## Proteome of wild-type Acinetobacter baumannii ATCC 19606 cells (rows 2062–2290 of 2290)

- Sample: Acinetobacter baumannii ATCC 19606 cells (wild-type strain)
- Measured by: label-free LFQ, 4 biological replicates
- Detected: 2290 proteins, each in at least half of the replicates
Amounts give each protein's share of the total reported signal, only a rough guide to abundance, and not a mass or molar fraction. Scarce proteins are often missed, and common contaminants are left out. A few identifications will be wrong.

HMPREF0010_00655 (PBS lyase HEAT-like repeat protein): 6.3 ppm; HMPREF0010_01533 (Uncharacterized protein): 6.2 ppm; HMPREF0010_00694 (Uncharacterized protein): 6.2 ppm; HMPREF0010_02615 (RND transporter): 6.2 ppm; HMPREF0010_02430 (AAA_13 domain-containing protein): 6.2 ppm; HMPREF0010_01585 (Uncharacterized protein): 6.1 ppm; queG (Epoxyqueuosine reductase): 6.1 ppm; HMPREF0010_00927 (Isochorismatase family protein): 6.1 ppm; HMPREF0010_02410 (DUF4055 domain-containing protein): 6 ppm; HMPREF0010_00426 (Vir_act_alpha_C domain-containing protein): 6 ppm; HMPREF0010_03019 (Cache domain-containing protein): 6 ppm; HMPREF0010_00536 (LysR substrate binding domain protein): 5.9 ppm; HMPREF0010_00267 (Uncharacterized protein): 5.9 ppm; HMPREF0010_00074 (Uncharacterized protein): 5.8 ppm; HMPREF0010_02289 (Transcriptional regulator, TetR family): 5.8 ppm; arsC (Arsenate reductase): 5.8 ppm; HMPREF0010_02963 (ABC transporter, substrate-binding protein, family 5): 5.8 ppm; HMPREF0010_02159 (SCP-like protein): 5.8 ppm; HMPREF0010_00147 (Transcriptional regulator, TetR family): 5.7 ppm; HMPREF0010_00406 (Inner membrane protein YqiJ OB-fold domain-containing protein): 5.7 ppm; HMPREF0010_03168 (Transcriptional regulator, TetR family): 5.7 ppm.
HMPREF0010_01195 (Pilus assembly protein FilC): 5.7 ppm; HMPREF0010_02614 (NAD dependent epimerase/dehydratase family protein): 5.7 ppm; HMPREF0010_03337 (Site-specific recombinase, phage integrase family): 5.6 ppm; HMPREF0010_01843 (LysR substrate binding domain protein): 5.6 ppm; HMPREF0010_01223 (Transcriptional regulator, TetR family): 5.5 ppm; HMPREF0010_02204 (Uncharacterized protein): 5.5 ppm; HMPREF0010_01352 (Uncharacterized protein): 5.5 ppm; HMPREF0010_02207 (HAD hydrolase, family IB): 5.5 ppm; HMPREF0010_02696 (Uncharacterized protein): 5.5 ppm; tusD (Sulfur relay protein TusD/DsrE): 5.5 ppm; HMPREF0010_00327 (Transcriptional regulator, GntR family): 5.4 ppm; HMPREF0010_01622 (Uncharacterized protein): 5.4 ppm; HMPREF0010_03415 (Isochorismatase family protein): 5.4 ppm; HMPREF0010_01623 (Uncharacterized protein): 5.3 ppm; HMPREF0010_03121 (Uncharacterized protein): 5.3 ppm; thiS (Thiamine biosynthesis protein ThiS): 5.3 ppm; recF (DNA replication and repair protein RecF): 5.3 ppm; HMPREF0010_00984 (Transcriptional regulator, AsnC family): 5.3 ppm; maf (Nucleoside triphosphate pyrophosphatase): 5.2 ppm; HMPREF0010_00504 (Transcriptional regulator, TetR family): 5.2 ppm; HMPREF0010_03546 (Transporter, major facilitator family protein): 5.2 ppm.
HMPREF0010_00009 (Uncharacterized protein): 5.2 ppm; HMPREF0010_03054 (Outer membrane porin, OprD family): 5.2 ppm; HMPREF0010_01450 (Rhs element Vgr protein): 5.1 ppm; HMPREF0010_00094 (Acyl-CoA dehydrogenase): 5.1 ppm; HMPREF0010_02497 (Putative cadmium, cobalt and zinc/H(+)-K(+) antiporter): 5.1 ppm; HMPREF0010_00553 (Hydrolase, NUDIX family): 5 ppm; sbcD (Nuclease SbcCD subunit D): 5 ppm; HMPREF0010_01109 (Serine-type D-Ala-D-Ala carboxypeptidase): 5 ppm; HMPREF0010_01055 (Amino acid synthesis family protein): 4.9 ppm; HMPREF0010_00117 (Hydrolase, NUDIX family): 4.9 ppm; HMPREF0010_02039 (Type 1 secretion C-terminal target domain (VC_A0849 subclass)): 4.9 ppm; HMPREF0010_02985 (Uncharacterized protein): 4.9 ppm; HMPREF0010_01704 (Diguanylate cyclase (GGDEF) domain protein): 4.9 ppm; HMPREF0010_01316 (Uncharacterized protein): 4.8 ppm; HMPREF0010_03206 (Nucleotidyltransferase domain protein): 4.8 ppm; HMPREF0010_03209 (DoxX family protein): 4.7 ppm; phnX (Phosphonoacetaldehyde hydrolase): 4.7 ppm; HMPREF0010_00990 (Uncharacterized protein): 4.7 ppm; HMPREF0010_01897 (Na+/H+ ion antiporter subunit): 4.7 ppm; HMPREF0010_03333 (Toxin-antitoxin system, antitoxin component, ribbon-helix-helix domain protein): 4.6 ppm; xerC (Tyrosine recombinase XerC): 4.6 ppm.
HMPREF0010_02291 (Serine/threonine dehydratase): 4.6 ppm; HMPREF0010_00089 (Transcriptional regulator, LysR family): 4.6 ppm; HMPREF0010_03372 (Ankyrin repeat protein): 4.6 ppm; bioC (Malonyl-[acyl-carrier protein] O-methyltransferase): 4.6 ppm; HMPREF0010_02997 (Toxin-antitoxin system, toxin component, Fic family): 4.6 ppm; craA (Chloramphenicol resistance protein CraA): 4.6 ppm; pgsA (CDP-diacylglycerol--glycerol-3-phosphate 3-phosphatidyltransferase): 4.5 ppm; ampD (Protein AmpD): 4.5 ppm; HMPREF0010_01600 (Phage antitermination protein Q): 4.4 ppm; aroD (3-dehydroquinate dehydratase): 4.4 ppm; HMPREF0010_01855 (Putative flavoprotein, PP_4765 family): 4.4 ppm; HMPREF0010_03607 (Uncharacterized protein): 4.3 ppm; alc (Probable allantoicase): 4.3 ppm; HMPREF0010_01701 (Iron-containing redox enzyme family protein): 4.3 ppm; HMPREF0010_01813 (Uncharacterized protein): 4.2 ppm; HMPREF0010_02580 (Uncharacterized protein): 4.2 ppm; HMPREF0010_01812 (FimV N-terminal domain-containing protein): 4.2 ppm; HMPREF0010_02491 (Sel1 repeat protein): 4.2 ppm; HMPREF0010_02693 (Hydrolase_4 domain-containing protein): 4.1 ppm; HMPREF0010_01447 (Dihydrodipicolinate synthetase family): 4.1 ppm; HMPREF0010_02427 (Uncharacterized protein): 4.1 ppm.
HMPREF0010_03023 (HTH domain protein): 4.1 ppm; HMPREF0010_00643 (LysR substrate binding domain protein): 4.1 ppm; dinB (DNA polymerase IV): 4.1 ppm; HMPREF0010_01238 (Uncharacterized protein): 4 ppm; HMPREF0010_00400 (Uncharacterized protein): 4 ppm; HMPREF0010_00222 (Toxin-antitoxin system, toxin component, GNAT family): 4 ppm; HMPREF0010_03136 (Peptidase S24-like protein): 4 ppm; HMPREF0010_00078 (Peptidase_M48 domain-containing protein): 4 ppm; HMPREF0010_01033 (Acyl-CoA dehydrogenase, C-terminal domain protein): 4 ppm; HMPREF0010_00137 (Histidine kinase): 3.9 ppm; LYS1 (Saccharopine dehydrogenase): 3.9 ppm; HMPREF0010_01737 (Uncharacterized protein): 3.9 ppm; HMPREF0010_01632 (STAS domain protein): 3.9 ppm; HMPREF0010_02926 (DUF4258 domain-containing protein): 3.9 ppm; HMPREF0010_00285 (Transcriptional regulator, LysR family): 3.9 ppm; HMPREF0010_00597 (Fimbrial protein): 3.8 ppm; HMPREF0010_02905 (Uncharacterized protein): 3.8 ppm; ssuD (Alkanesulfonate monooxygenase): 3.7 ppm; pcaG (Protocatechuate 3,4-dioxygenase, alpha subunit): 3.7 ppm; entB (Isochorismatase): 3.7 ppm; HMPREF0010_00741 (Transcriptional regulator, AraC family): 3.6 ppm.
HMPREF0010_00780 (Transcriptional regulator, AraC family): 3.6 ppm; HMPREF0010_02295 (Condensation domain protein): 3.6 ppm; HMPREF0010_00343 (Transcriptional regulator, TetR family): 3.6 ppm; HMPREF0010_02214 (Uncharacterized protein): 3.6 ppm; HMPREF0010_01573 (Uncharacterized protein): 3.5 ppm; HMPREF0010_01063 (LysR substrate binding domain protein): 3.5 ppm; HMPREF0010_00695 (Uncharacterized protein): 3.5 ppm; HMPREF0010_00253 (Glutathione S-transferase, N-terminal domain protein): 3.5 ppm; HMPREF0010_00457 (Transcriptional regulator, LysR family): 3.4 ppm; cobP (Bifunctional adenosylcobalamin biosynthesis protein): 3.4 ppm; HMPREF0010_00010 (Uncharacterized protein): 3.4 ppm; HMPREF0010_00291 (Transcriptional regulator, TetR family): 3.4 ppm; HMPREF0010_02216 (Glycosyltransferase, group 2 family protein): 3.4 ppm; HMPREF0010_00250 (PapD_N domain-containing protein): 3.3 ppm; HMPREF0010_01230 (LysR substrate binding domain protein): 3.3 ppm; HMPREF0010_03162 (Uncharacterized protein): 3.3 ppm; HMPREF0010_01702 (Transcriptional regulator, TetR family): 3.3 ppm; HMPREF0010_02081 (Uncharacterized protein): 3.3 ppm; HMPREF0010_00532 (Transcriptional regulator, TetR family): 3.3 ppm; HMPREF0010_02399 (Uncharacterized protein): 3.3 ppm; HMPREF0010_03032 (Transcriptional regulator, AraC family): 3.3 ppm.
HMPREF0010_00224 (Pseudouridine synthase, RluA family): 3.2 ppm; HMPREF0010_00366 (Toxin-antitoxin system, toxin component, GNAT family): 3.2 ppm; HMPREF0010_00670 (Metallo-beta-lactamase domain protein): 3.2 ppm; ureA (Urease subunit gamma): 3.2 ppm; HMPREF0010_00246 (Uncharacterized protein): 3.1 ppm; lpxH (UDP-2,3-diacylglucosamine hydrolase): 3.1 ppm; HMPREF0010_03302 (Uncharacterized protein): 3.1 ppm; HMPREF0010_00604 (Catalase domain-containing protein): 3.1 ppm; cas1 (CRISPR-associated endonuclease Cas1): 3.1 ppm; HMPREF0010_02013 (Uncharacterized protein): 3 ppm; HMPREF0010_00584 (Uncharacterized protein): 3 ppm; pstA (Phosphate transport system permease protein PstA): 3 ppm; HMPREF0010_02670 (Transcriptional regulator, AraC family): 2.9 ppm; HMPREF0010_00554 (Methylenetetrahydrofolate reductase (NAD(P)H)): 2.9 ppm; pcaH (Protocatechuate 3,4-dioxygenase, beta subunit): 2.8 ppm; HMPREF0010_00645 (Putative TIGR00366 family protein): 2.8 ppm; HMPREF0010_02661 (Uncharacterized protein): 2.8 ppm; HMPREF0010_01436 (Uncharacterized protein): 2.8 ppm; HMPREF0010_03728 (Acyl-CoA dehydrogenase, C-terminal domain protein): 2.8 ppm; HMPREF0010_02448 (Signal peptide-containing protein): 2.8 ppm; HMPREF0010_01523 (Efflux ABC transporter, permease protein): 2.8 ppm.
HMPREF0010_02544 (Prepilin-type cleavage/methylation N-terminal domain protein): 2.8 ppm; HMPREF0010_00494 (Uncharacterized protein): 2.8 ppm; HMPREF0010_02567 (Endonuc_Holl domain-containing protein): 2.7 ppm; HMPREF0010_01289 (Uncharacterized protein): 2.7 ppm; HMPREF0010_02950 (Transcriptional regulator, MerR family): 2.7 ppm; HMPREF0010_03727 (Transcriptional regulator, TetR family): 2.7 ppm; HMPREF0010_01052 (Luciferase-like monooxygenase): 2.6 ppm; HMPREF0010_02248 (LysR substrate binding domain protein): 2.6 ppm; HMPREF0010_02356 (Uncharacterized protein): 2.6 ppm; HMPREF0010_00338 (FAD dependent oxidoreductase): 2.6 ppm; HMPREF0010_00466 (Amidase): 2.6 ppm; HMPREF0010_02341 (Diguanylate cyclase (GGDEF) domain protein): 2.5 ppm; HMPREF0010_01091 (Transcriptional regulator, AraC family): 2.5 ppm; HMPREF0010_00257 (Transcriptional regulator, AsnC family): 2.5 ppm; HMPREF0010_01494 (Transporter, major facilitator family protein): 2.5 ppm; HMPREF0010_03234 (LysR substrate binding domain protein): 2.5 ppm; fdhD (Sulfur carrier protein FdhD): 2.5 ppm; HMPREF0010_00199 (Putative 2-amino-4-hydroxy-6-hydroxymethyldihydropteridine diphosphokinase): 2.4 ppm; HMPREF0010_01522 (ABC transporter, ATP-binding protein): 2.4 ppm; HMPREF0010_01927 (Uncharacterized protein): 2.4 ppm; HMPREF0010_02751 (Uncharacterized protein): 2.4 ppm.
HMPREF0010_02312 (Isochorismate synthase): 2.4 ppm; HMPREF0010_02974 (Site-specific recombinase, phage integrase family): 2.3 ppm; HMPREF0010_00088 (Protein kinase domain-containing protein): 2.3 ppm; cysA (Sulfate/thiosulfate import ATP-binding protein CysA): 2.3 ppm; HMPREF0010_03418 (DUF523 domain-containing protein): 2.3 ppm; HMPREF0010_00768 (ABC transporter, permease protein): 2.3 ppm; HMPREF0010_01227 (LysR substrate binding domain protein): 2.2 ppm; HMPREF0010_02066 (Ser/Thr phosphatase family protein): 2.2 ppm; HMPREF0010_02884 (Site-specific recombinase family protein): 2.1 ppm; HMPREF0010_02753 (Transcriptional regulator, AraC family): 2.1 ppm; HMPREF0010_02374 (Uncharacterized protein): 2.1 ppm; HMPREF0010_03430 (Uncharacterized protein): 2.1 ppm; HMPREF0010_00004 (Arc-like DNA-binding protein): 2.1 ppm; HMPREF0010_00507 (Oxidoreductase, short chain dehydrogenase/reductase family protein): 2 ppm; HMPREF0010_00706 (Auxiliary transport protein, membrane fusion protein (MFP) family protein): 2 ppm; HMPREF0010_01890 (FAD dependent oxidoreductase): 2 ppm; HMPREF0010_01157 (HAD hydrolase, family IA, variant 1): 1.9 ppm; tolA (Protein TolA): 1.9 ppm; HMPREF0010_02704 (Uncharacterized protein): 1.9 ppm; HMPREF0010_01046 (Putative 4-carboxymuconolactone decarboxylase): 1.8 ppm; HMPREF0010_02287 (Uncharacterized protein): 1.8 ppm.
HMPREF0010_00367 (Transcriptional regulator, AsnC family): 1.7 ppm; aat (Leucyl/phenylalanyl-tRNA--protein transferase): 1.7 ppm; vsr (DNA mismatch endonuclease Vsr): 1.7 ppm; HMPREF0010_00001 (Uncharacterized protein): 1.7 ppm; HMPREF0010_03231 (Putative acetyl-coenzyme A synthetase): 1.7 ppm; HMPREF0010_02043 (6-O-methylguanine DNA methyltransferase, DNA binding domain protein): 1.7 ppm; HMPREF0010_01278 (Transcriptional regulator, TetR family): 1.7 ppm; HMPREF0010_03252 (Sel1 repeat protein): 1.6 ppm; HMPREF0010_03598 (Uncharacterized protein): 1.6 ppm; HMPREF0010_02161 (MJ0570-related uncharacterized domain protein): 1.6 ppm; HMPREF0010_01619 (HeH domain-containing protein): 1.5 ppm; HMPREF0010_02072 (Uncharacterized protein): 1.5 ppm; HMPREF0010_00470 (Rieske [2Fe-2S] domain protein): 1.5 ppm; cdsA (Phosphatidate cytidylyltransferase): 1.4 ppm; merA (Mercuric reductase): 1.4 ppm; HMPREF0010_03613 (Phage protein F-like protein): 1.4 ppm; pcaB (3-carboxy-cis,cis-muconate cycloisomerase): 1.3 ppm; HMPREF0010_02417 (Uncharacterized protein): 1.3 ppm; argT (Lysine/arginine/ornithine ABC transporter, periplasmic lysine/arginine/ornithine-binding protein ArgT): 1.3 ppm; nnrD (ADP-dependent (S)-NAD(P)H-hydrate dehydratase): 1.3 ppm; HMPREF0010_03571 (Bbp17): 1.3 ppm.
HMPREF0010_00394 (DUF2750 domain-containing protein): 1.3 ppm; HMPREF0010_03091 (Uncharacterized protein): 1.2 ppm; hxlR (HTH-type transcriptional activator HxlR): 1.2 ppm; HMPREF0010_00187 (LysR substrate binding domain protein): 1.2 ppm; HMPREF0010_03120 (Uncharacterized protein): 1.1 ppm; HMPREF0010_02458 (SRA domain-containing protein): 1.1 ppm; HMPREF0010_02021 (Transporter, major facilitator family protein): 1.1 ppm; HMPREF0010_00130 (Outer membrane lipoprotein Blc): 1 ppm; HMPREF0010_01193 (DUF6160 domain-containing protein): 1 ppm; HMPREF0010_00129 (Sensor protein): 0.96 ppm; HMPREF0010_03398 (Transcriptional regulator, GntR family): 0.96 ppm; uppP (Undecaprenyl-diphosphatase): 0.92 ppm; HMPREF0010_02618 (Transporter, dicarboxylate/amino acid:cation Na+/H+ symporter family protein): 0.83 ppm; HMPREF0010_02712 (Uncharacterized protein): 0.8 ppm; HMPREF0010_02071 (Efflux pump membrane transporter): 0.75 ppm; HMPREF0010_00282 (Transcriptional regulator, AsnC family): 0.74 ppm; HMPREF0010_03298 (DUF4942 domain-containing protein): 0.64 ppm; HMPREF0010_02468 (Transcriptional regulator, AraC family): 0.56 ppm; gspI (General secretion pathway protein I): 0.51 ppm.